## PCNA Proliferating cell nuclear antigen in Gallus gallus

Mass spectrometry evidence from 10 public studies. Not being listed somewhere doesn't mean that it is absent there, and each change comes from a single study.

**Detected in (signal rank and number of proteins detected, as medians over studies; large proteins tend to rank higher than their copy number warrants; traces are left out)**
DT40 cells: no. 110 of 5100 (2 studies, 78 to 140)
midbrain: no. 180 of 5800 (1 study)
DF-1 cells: no. 200 of 2800 (1 study)
DF-1 cells (Gallus gallus with Infectious bursal disease virus): no. 210 of 2900 (1 study)
embryonic fibroblasts: no. 380 of 2300 (1 study)
skeletal muscle: no. 270 of 1000 (1 study)
bursa of Fabricius (Gallus gallus with Reticuloendotheliosis virus): no. 740 of 5600 (1 study)
brain: no. 1000 of 6300 (1 study)
liver: no. 1100 of 3300 (2 studies, 370 to 1900)

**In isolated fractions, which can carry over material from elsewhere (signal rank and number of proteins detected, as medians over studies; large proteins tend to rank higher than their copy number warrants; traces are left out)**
DT40 cells, chromatin: no. 100 of 4200 (1 study)

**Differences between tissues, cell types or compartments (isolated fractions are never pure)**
Gallus gallus embryo cells | migrasomes (collagen) vs cell body | 1.4-fold lower (n=3)
Gallus gallus embryo cells | migrasomes (trypsin) vs cell body | 1.3-fold lower (n=2)